Title: ykgF Uncharacterized electron transport protein YkgF, Escherichia coli [P77536]

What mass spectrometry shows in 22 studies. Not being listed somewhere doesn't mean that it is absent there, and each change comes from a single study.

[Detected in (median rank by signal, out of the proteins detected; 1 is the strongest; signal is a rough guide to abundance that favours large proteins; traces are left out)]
  cultured cells | no. 1100 of 2100 (18 studies, middle half 830 to 1300)
  cultured cells (Escherichia coli with Escherichia virus T7) | no. 1400 of 2700 (1 study)

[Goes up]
  Escherichia coli MG1655 cells grown in LB | dnaKJ deletion vs wild type | 1.8-fold (n=2)
  Escherichia coli MG1655 cells grown in LB | dnaKJ and lon deletion vs wild type | 1.6-fold (n=2)
  uropathogenic Escherichia coli CFT073 cells grown in MOPS glucose minimal medium | fur ryhB double deletion vs wild type, anaerobic growth | 3.2-fold (n=3)
  Escherichia coli K-12 MG1655 cultures | lon E240K suppressor vs rnpA49 parent, both at 30 C | 1.4-fold (n=2)
  Escherichia coli K-12 MG1655 cultures | lon E240K suppressor vs rnpA49 parent, both at 40 C | 2.1-fold (n=2)
  Escherichia coli K-12 MG1655 cultures | 5x rnpA49 amplification vs rnpA49 parent, both at 30 C | 1.5-fold (n=2)
  Escherichia coli K-12 MG1655 cultures | 5x rnpA49 amplification vs rnpA49 parent, both at 40 C | 2.5-fold (n=2)
  Escherichia coli BW25113 cells grown anaerobically in LB with nitrate | tusA deletion vs wild type | 5.4-fold (n=3)
  Escherichia coli BW25113 cells grown anaerobically in LB with nitrate | mnmA deletion vs wild type | 1.9-fold (n=3)

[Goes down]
  Escherichia coli BW25113 cultures | CP4-57 prophage deletion vs wild type, mid-log in LB | 2.1-fold (n=3)
  Escherichia coli BW25113 cultures | ssrA deletion vs wild type, mid-log in LB | 1.6-fold (n=3)
  Escherichia coli MG1655 cultures | CP4-57 prophage deletion vs wild type, mid-log in LB | quantified only in wild type (n=3)
  Escherichia coli K-12 cells growing in LB | 90 min outgrowth vs stationary phase (0 min) | 13-fold (n=2)
  Escherichia coli ATCC 25922 grown to early stationary phase in Mueller-Hinton broth | nitroxoline-resistant mutant M1 vs wild type | 1.5-fold (n=4)
  Escherichia coli ATCC 25922 grown to early stationary phase in Mueller-Hinton broth | nitroxoline-resistant mutant M7 vs wild type | 2.4-fold (n=4)
  Escherichia coli BW25113 cells grown anaerobically in LB with nitrate | 2,2'-dipyridyl (iron chelation) vs no chelator, in tusA deletion | 6.4-fold (n=3)
  Escherichia coli K-12 MG1655 cells in late stationary phase LB culture | tsp deletion vs wild type | 1.9-fold (n=3)

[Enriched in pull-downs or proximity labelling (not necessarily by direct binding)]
  avidin pull-downs from Escherichia coli K12 cells | XP probe pull-down vs DMSO without probe | 3.2-fold (n=4)